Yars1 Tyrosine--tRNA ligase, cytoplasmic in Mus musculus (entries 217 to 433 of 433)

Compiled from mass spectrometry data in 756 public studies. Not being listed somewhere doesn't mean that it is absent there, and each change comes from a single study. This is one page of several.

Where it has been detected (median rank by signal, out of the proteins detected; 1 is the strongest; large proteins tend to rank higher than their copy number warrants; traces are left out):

* forearm bone — #1500 of 6400 (1 study)
* forepaw — #1100 of 3500 (1 study)
* bone marrow inflammatory monocytes — #1600 of 6700 (1 study)
* kidney tubules — #1500 of 6100 (2 studies, 1300 to 1600)
* flexor digitorum brevis muscle — #780 of 1700 (1 study)
* tibialis anterior muscle — #850 of 2000 (3 studies, 370 to 1100)
* dentate gyrus — #1200 of 3800 (2 studies, 920 to 1500)
* back skin — #1200 of 3600 (1 study)
* intestinal epithelial cells — #1700 of 7300 (1 study)
* intestinal crypts — #1200 of 4100 (1 study)
* induced regulatory T cells — #1200 of 3800 (1 study)
* cardiomyocytes — #1500 of 5800 (2 studies, 540 to 2500)
* bone marrow neutrophils — #1300 of 4000 (3 studies, 1200 to 1800)
* kidney — #1400 of 5200 (20 studies, middle half 940 to 1600)
* cerebrospinal fluid — #1100 of 2800 (1 study)
* Hoxb8-derived neutrophils — #1200 of 3900 (1 study)
* hippocampal slice culture — #840 of 1800 (1 study)
* medial forebrain bundle — #770 of 1500 (1 study)
* peritoneal macrophages — #1700 of 6800 (1 study)
* ventral mesencephalon — #780 of 1500 (1 study)
* nucleus accumbens — #840 of 1700 (2 studies)
* thalamus — #800 of 1500 (1 study)
* colon enterocytes — #800 of 1500 (1 study)
* cone photoreceptors — #690 of 1100 (1 study)
* hepatocytes — #1200 of 3600 (4 studies, 590 to 2800)
* brown adipose tissue — #1400 of 4600 (9 studies, middle half 1300 to 1400)
* AML12 cells — #1600 of 5600 (2 studies, 1400 to 1800)
* caudate putamen — #820 of 1500 (1 study)
* colon crypt stem cells — #860 of 1600 (1 study)
* full-grown oocytes — #1400 of 4200 (1 study)
* heart — #1400 of 4200 (25 studies, middle half 1100 to 1800)
* left ventricle — #1500 of 4800 (5 studies, 930 to 1800)
* sperm — #1500 of 4600 (2 studies, 1400 to 1600)
* splenic red pulp macrophages — #1800 of 6400 (1 study)
* LSK hematopoietic stem and progenitor cells — #860 of 1500 (1 study)
* spinal cord macrophages — #2000 of 8400 (1 study)
* colon absorptive progenitor cells — #900 of 1600 (1 study)
* mesangial cells — #1300 of 3500 (1 study)
* γδT17 cells — #1700 of 6100 (1 study)
* motor cortex — #1000 of 2100 (1 study)
* gonadal white adipocytes — #2000 of 7600 (1 study)
* skeletal muscle fibers — #980 of 1800 (1 study)
* right ventricle — #1600 of 4900 (3 studies, 1000 to 1600)
* glomerulus — #1600 of 5100 (4 studies, 1400 to 2100)
* bone marrow-derived dendritic cells (Mus musculus with Murine coronavirus) — #1200 of 2600 (1 study)
* CT26 cells — #1100 of 2100 (1 study)
* EpH4 cells — #1000 of 1800 (1 study)
* superior mesenteric artery — #1200 of 2400 (1 study)
* blood myeloid cells — #1800 of 6000 (1 study)
* aortic arch — #1000 of 1900 (2 studies, 700 to 1400)
* type II pneumocytes — #950 of 1600 (1 study)
* marginal zone B cells — #1700 of 4900 (1 study)
* glomerular endothelial cells — #1500 of 4000 (1 study)
* splenic marginal zone B cells — #1700 of 4900 (1 study)
* kidney cortex — #1000 of 1800 (1 study)
* pulmonary artery smooth muscle cells — #1100 of 2200 (1 study)
* tendon — #1400 of 3000 (2 studies, 1200 to 1500)
* abscess interface (Mus musculus with Staphylococcus aureus) — #1200 of 2200 (1 study)
* adipose tissue — #2000 of 6500 (1 study)
* brain endothelial cells — #1700 of 4300 (5 studies, 1400 to 2000)
* RIL-175 cells — #1100 of 1900 (1 study)
* bone marrow-derived dendritic cells — #1400 of 2900 (2 studies, 1200 to 1500)
* Hepa 1-6 cells — #2300 of 7800 (1 study)
* Purkinje cells — #1300 of 2600 (1 study)
* subcutaneous white adipose tissue — #2000 of 6100 (3 studies, 1300 to 2200)
* blood plasma — #1300 of 2400 (1 study)
* renal proximal tubule cells — #1200 of 2000 (1 study)
* kidney abscess (Mus musculus with Staphylococcus aureus) — #1200 of 2100 (1 study)
* splenic CD4+ T cells — #1100 of 1700 (1 study)
* calvaria — #1800 of 4600 (1 study)
* cortical thymic epithelial cells — #1500 of 2900 (1 study)
* synovial fluid — #1300 of 2000 (1 study)
* kidney (Mus musculus with Mouse kidney parvovirus) — #1300 of 2100 (1 study)
* bone marrow-derived macrophages (Mus musculus with Mycobacterium avium) — #1400 of 2100 (1 study)
* late 2-cell embryo — #2400 of 5200 (2 studies, 1700 to 3000)
* cortical GFP-negative cells — #2000 of 3900 (2 studies, 2000 to 2100)
* aortic root — #1700 of 2400 (1 study)
* late 1-cell embryo — #2600 of 5200 (2 studies, 1800 to 3500)
* MII oocytes — #2700 of 5200 (2 studies, 1900 to 3400)
* oocytes — #2300 of 3700 (3 studies, 2000 to 2300)
* fetal liver HSPCs — #2400 of 3800 (1 study)
* IMG microglial cells — #3500 of 7300 (1 study)
* liver-recruited macrophages — #3200 of 4600 (1 study)
* hippocampal graft (Homo sapiens with Mus musculus) — #4300 of 7600 (1 study)

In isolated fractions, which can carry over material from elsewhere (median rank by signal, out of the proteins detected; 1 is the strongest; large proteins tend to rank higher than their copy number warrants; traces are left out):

* brain endothelial cells, extracellular vesicles — #40 of 4900 (1 study)
* MH-S cells, extracellular vesicles — #170 of 4300 (1 study)
* Renca cells, extracellular vesicles — #85 of 840 (1 study)
* embryonic fibroblasts, cytoplasm — #140 of 2000 (1 study)
* skeletal muscle, cytosol — #170 of 1500 (1 study)
* primary myoblasts, cytoplasm — #280 of 3800 (1 study)
* C2C12 cells, cytoplasm — #440 of 6900 (1 study)
* embryonic stem cells, cytosol — #320 of 3300 (1 study)
* liver, post-nuclear supernatant — #360 of 3800 (1 study)
* mesothelial cells, cytosol — #400 of 4200 (1 study)
* retina photoreceptor segments, photoreceptor segments — #340 of 3000 (1 study)
* stem cells, chromatin — #430 of 4300 (1 study)
* embryonic fibroblasts, chromatin gradient fraction 5 — #160 of 570 (1 study)
* SCLC cells, extracellular vesicles — #320 of 2300 (1 study)
* cortical neurons, membranes — #330 of 1900 (1 study)
* 9091 pancreatic cancer cells, culture medium — #420 of 2700 (1 study)
* bone marrow, cytoplasm — #690 of 7300 (1 study)
* small intestine, extracellular vesicles — #240 of 900 (1 study)
* brain, synaptic vesicles — #460 of 3100 (1 study)
* cortical neurons, axons — #280 of 1100 (1 study)
* embryonic fibroblasts, chromatin gradient fraction 4 — #390 of 1900 (1 study)
* hippocampus, cytosol — #810 of 7800 (1 study)
* retina outer nuclear layer, outer nuclear layer — #520 of 3200 (1 study)
* cerebral cortex, cytosol — #850 of 8200 (1 study)
* embryonic stem cells, nuclear extract — #490 of 2700 (1 study)
* cerebellar neurons, axons — #320 of 1100 (1 study)
* cancer-associated fibroblasts, culture medium — #560 of 3400 (1 study)
* embryonic stem cells, nucleus — #620 of 4200 (1 study)
* spinal cord, insoluble fraction — #610 of 3800 (1 study)
* hepatic stellate cells, cytosol — #570 of 3100 (1 study)
* small intestinal epithelial cells, cytosol — #720 of 4900 (1 study)
* embryonic fibroblasts, culture medium — #520 of 2300 (2 studies, 280 to 760)
* brain, extracellular vesicles — #520 of 2100 (1 study)
* heart left ventricle, soluble fraction — #710 of 3800 (1 study)
* brain microvessels, microvascular fragments — #1100 of 9100 (1 study)
* liver, cytoplasm — #940 of 6600 (1 study)
* skeletal muscle, soluble fraction — #650 of 3100 (1 study)
* astrocytes, culture medium — #690 of 3400 (1 study)
* brain, membranes — #750 of 3700 (4 studies, 270 to 980)
* cerebral cortex, synaptosomes — #1000 of 6400 (2 studies, 530 to 1500)
* embryonic fibroblasts, membranes — #820 of 3700 (1 study)
* striatum synaptosomes, synaptosomes — #690 of 2500 (1 study)
* brown adipose tissue, mitochondria — #900 of 4300 (1 study)
* prefrontal cortex, synaptic membranes — #770 of 3100 (1 study)
* liver, nuclear extract — #1100 of 6500 (1 study)
* gonadal white adipocytes, culture medium — #1200 of 6900 (1 study)
* 8661 pancreatic cancer cells, culture medium — #750 of 2600 (1 study)
* brain and spinal cord, myelin — #980 of 4400 (1 study)
* cortical cultures, culture medium (Mus musculus with Human alphaherpesvirus 1) — #770 of 2600 (1 study)
* hippocampus, P2 membrane fraction — #830 of 2900 (1 study)
* hippocampus, synaptic membranes — #850 of 2900 (1 study)
* lung, nuclear extract — #1400 of 7400 (1 study)
* T-cell blasts, exosomes — #890 of 3100 (1 study)
* hippocampus, synaptosomes — #1100 of 5000 (3 studies, 530 to 1500)
* epiblast stem cells, chromatin — #1000 of 4000 (1 study)
* T-cell blasts, T-cell immunological synaptosomes — #960 of 3300 (1 study)
* embryonic stem cells, chromatin — #1500 of 6100 (2 studies, 1100 to 1900)
* brain, synaptoneurosomes — #1300 of 4300 (1 study)
* bone marrow neutrophils, neutrophil extracellular traps (Mus musculus with SFTS virus) — #1300 of 4200 (1 study)
* inferior colliculus, synaptosome-enriched P2 fraction — #1300 of 4700 (1 study)
* kidney, nuclear extract — #1700 of 7200 (1 study)

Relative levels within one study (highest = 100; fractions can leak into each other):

* thymus 100, spleen 74
* blastocyst 100, morula 89, 8-cell embryo 66, 4-cell embryo 40, down to MII oocytes 32
* skeletal muscle 100, large intestine 67, brain 64, stomach 62, down to kidney 38
* dorsal spinal cord 100, dorsal root ganglion 76, sciatic nerve 60, paw skin 37
* fractions of neural stem cells: cytosol 100, whole 52, nucleus 17
* fractions of 4T1 cells: 2800 g pellet 100, large extracellular vesicles 75, blebbisomes 38, small extracellular vesicles 37, down to motile vesicles 20

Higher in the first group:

* mouse oocytes and preimplantation embryos; 8-cell embryo vs 4-cell embryo: 1.7x (n=3)
* primary B cells from mouse lymph nodes, activated in culture; LPS + IL-4 stimulation vs naive: 2x (n=3)
* primary B cells from mouse lymph nodes; activated vs naive: 2.6x (n=3)
* CD19+ B cells sorted from lymph nodes of adult C57BL/6 mice; LPS and IL-4 (24 h) vs naive: 1.8x (n=3)
* B cells purified from lymph nodes of adult C57BL/6 mice; anti-CD40 + IL-4 (40 h) vs naive: 1.8x (n=3)
* B cells purified from lymph nodes of adult C57BL/6 mice; anti-IgM (40 h) vs naive: 1.7x (n=3)
* B cells purified from lymph nodes of adult C57BL/6 mice; anti-IgM + anti-CD40 (40 h) vs naive: 2x (n=3)
* B cells purified from lymph nodes of adult C57BL/6 mice; anti-IgM + anti-CD40 + IL-4 (40 h) vs naive: 2.3x (n=3)
* B cells purified from lymph nodes of adult C57BL/6 mice; anti-IgM + IL-4 (40 h) vs naive: 1.8x (n=3)
* blastocysts from C57BL/6J female x PWK/PhJ male mice, cultured in vitro from 8-cell embryos vs full-grown oocytes of C57BL/6J female mice; blastocyst vs full-grown oocyte: 17x (n=2)
* CD8+ T cells from wild-type mice; CD3/CD28 stimulation for 48 h vs not stimulated, Foxk1 knockout: 4.3x (n=4)
* mouse embryonic fibroblasts and early iPSC colonies during reprogramming with Yamanaka factors; day 3 vs day 0 of reprogramming, wild-type: 2.5x (n=3)
* mouse embryonic fibroblasts and early iPSC colonies during reprogramming with Yamanaka factors; day 3 vs day 0 of reprogramming, CYLD-deficient: 2x (n=3)
* mouse E14Tg2a embryonic stem cells; CHIR99021 only (PD0325901 withdrawn) for 3 days vs 2iL: 1.5x (n=3)
* mouse EPP2 pancreatic cancer cells with doxycycline-induced Cas9; Ctu1 knockout vs control, both with 50 nM rapamycin: 1.7x (n=5)
* mouse EPP2 pancreatic cancer cells with doxycycline-induced Cas9; Elp3 knockout vs control, both with 50 nM rapamycin: 1.7x (n=5)
* gastrocnemius muscle of adult male mice; muscle-specific Taz knockout vs wild type, both on high-fat control diet: 1.6x (n=5)
* heart tissue of mice; heterozygous Chchd10 mutant knock-in vs wild type: 1.8x (n=4)
* heart of young mice; cardiac-specific Cox10 knockout vs wild type: 2x (n=5)
* heart tissue of mice; Barth syndrome model vs wild type, both given solvent: 11x (n=3)
* left ventricular heart tissue of mice with cardiomyocyte-selective Rhot1/2 deletion or controls; cardiomyocyte Rhot1/2 knockout vs control, at 1 day of age: 1.3x (n=6)
* intestinal crypts from 100-day-old Apc+/Min mice; Stard7 intestinal epithelial knockout vs Stard7 floxed control, in Apc+/Min mice: 1.8x (n=5)
* oocyte-like cells (mini-oocytes) induced in culture from mouse embryonic stem cells vs fully grown oocytes collected from ovaries of mice; 4F mini-oocytes (day 21) vs in vivo fully grown oocytes: 4.6x (n=3)
* oocyte-like cells (mini-oocytes) induced in culture from mouse embryonic stem cells vs fully grown oocytes collected from ovaries of mice; 8F mini-oocytes (day 21) vs in vivo fully grown oocytes: 4.2x (n=3)
* primary hepatocytes isolated from liver of adult male C57BL/6NTac mice and 2D-cultured vs liver of adult male C57BL/6NTac mice; 24 h 2D culture of primary hepatocytes vs whole liver: 4.1x (n=8)

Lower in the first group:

* primary B cells from mouse lymph nodes, activated in culture; rapamycin vs no rapamycin, both with anti-IgM + anti-CD40 + IL-4: 1.8x (n=3)
* EpCAM+ colonic epithelial cells sorted from distal colon of C57BL/6 mice; wild-type C. rodentium-attached cells (6 dpi) vs uninfected: 2x (n=3)
* EpCAM+ colonic epithelial cells sorted from distal colon of C57BL/6 mice; CRM12 C. rodentium-attached cells (6 dpi) vs uninfected: 2.1x (n=3)
* EpCAM+ colonic epithelial cells sorted from distal colon of C57BL/6 mice; C. rodentium-attached vs non-attached cells, wild-type infection at 6 dpi: 1.3x (n=3)
* EpCAM+ colonic epithelial cells sorted from distal colon of C57BL/6 mice; C. rodentium-attached vs non-attached cells, CRM12 infection at 6 dpi: 1.5x (n=3)
* mouse embryonic fibroblasts and early iPSC colonies during reprogramming with Yamanaka factors; CYLD-deficient vs wild-type, day 3 of reprogramming: 2.2x (n=3)
* mouse embryonic fibroblasts and early iPSC colonies during reprogramming with Yamanaka factors; CYLD-deficient vs wild-type, day 4 of reprogramming: 2.2x (n=3)
* immortalized mouse embryonic fibroblasts; Lonp1 siRNA knockdown (48 h) vs non-targeting siRNA: 3.1x (n=3)
* immortalized mouse embryonic fibroblasts; Clpp knockout plus Lonp1 knockdown vs control: 2.5x (n=3)
* immortalized mouse embryonic fibroblasts; Lonp1 siRNA knockdown vs non-targeting siRNA, both in Clpp knockout cells: 2.5x (n=3)
* mouse embryonic stem cell-derived gastruloids; 48 h vs 0 h: 1.9x (n=3)
* mouse embryonic stem cell-derived gastruloids; 72 h vs 0 h: 1.7x (n=3)
* mouse embryonic stem cell-derived gastruloids; 96 h vs 0 h: 1.6x (n=3)
* mouse embryonic stem cell-derived gastruloids; 120 h vs 0 h: 1.6x (n=3)
* neutrophils differentiated from mouse Hoxb8 cells for 4 days vs mouse Hoxb8 cell-derived progenitors, before differentiation; day 4 neutrophils vs day 0 progenitors, control cells: 1.8x (n=3)
* inguinal white adipose tissue of adult male C57BL/6J mice; high-fat diet-induced obesity vs chow-fed control: 1.5x (n=5)
* intestinal epithelial cells isolated from the colon of mice; wild-type Citrobacter rodentium infection vs uninfected: 1.4x (n=2)
* microdissected small cell lung cancer tumor areas from formalin-fixed lungs of RPF genetically engineered mice; cisplatin-treated alveolar lesions vs vehicle-treated central lesions: 2.4x (n=3)
* serum-free conditioned medium of mouse RAW264.7 macrophage cells; DMXAA (4 h) vs DMSO: 2.1x (n=3)

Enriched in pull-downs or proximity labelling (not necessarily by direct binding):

* RNA-bound peptides from brain cells of 12-week-old wild-type and R6/2 Huntington's disease model mice; UV cross-linked vs non-cross-linked, R6/2 model: 11x (n=5)
* streptavidin pull-downs from cortex of adult mice; Camk2a-TurboID neuron pull-down vs no-TurboID control pull-down: 9.1x (n=3)
* chromatin immunoprecipitates from formaldehyde-crosslinked lung of C57BL/6N mice; BMAL1 pull-down vs IgG control, ZT7: 3.3x (n=3)
* streptavidin pull-downs with biotinylated RNA oligonucleotides from lysate of mouse NSC-34 cells; Biotin-pd7SK pull-down vs scrambled Biotin-scr control: 10x (n=3)
* sciatic nerve axoplasm of mice, pulled down with biotinylated RNA; B2 SINE 5' fragment RNA pull-down vs biotin-only pull-down: 3.6x (n=3)
* sciatic nerve axoplasm of mice, pulled down with biotinylated RNA; B2 SINE 3' fragment RNA pull-down vs biotin-only pull-down: 2.3x (n=3)

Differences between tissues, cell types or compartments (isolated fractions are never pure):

* extracellular vesicles from mouse 4T1 breast cancer cells; MoVes vs small EVs: 1.7x lower (n=3)
* extracellular vesicles from mouse 4T1 breast cancer cells; MoVes vs large EVs: 4.3x lower (n=3)
* Mus musculus; brain capillary fraction vs whole brain lysate: 4.2x lower (n=4)
* Mus musculus; isolated brain endothelial cells vs full brain tissue: 2.6x lower (n=4)
* Mus musculus; kidney vs brain: 1.5x lower (n=2)
* Mus musculus nuclear extract; kidney vs liver, ZT4: 1.7x lower (n=3)
* Mus musculus nuclear extract; kidney vs liver, ZT10: 1.8x lower (n=3)
* Mus musculus nuclear extract; lung vs liver, ZT10: 1.8x lower (n=3)
* mouse neural stem cells; nucleus vs whole cell input: 2.9x lower (n=4)
* mouse neural stem cells; nucleus vs cytosol: 5.8x lower (n=4)
* Mus musculus; sorted mast cells vs total peritoneal exudate cells: 1.7x higher (n=6)
* Mus musculus; outer nuclear layer vs photoreceptor segments, in control mice: 1.8x lower (n=6)
* Mus musculus; epithelial cell-enriched fraction vs whole jejunum tissue: 2x lower (n=9)
* Mus musculus T-cell blasts; TIS vs parental cell lysate: 1.6x lower (n=3)
* soleus muscle of mice, dissected into parts; tendon vs central muscle: 1.8x lower (n=4)

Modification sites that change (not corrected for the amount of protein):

* K513 ubiquitylation (GlyGly on lysine) (Q91WQ3): tibialis anterior muscle of adult C57BL/6 mice electroporated with plasmid; MuRF1 overexpression vs empty vector control: 2.9x higher (n=4)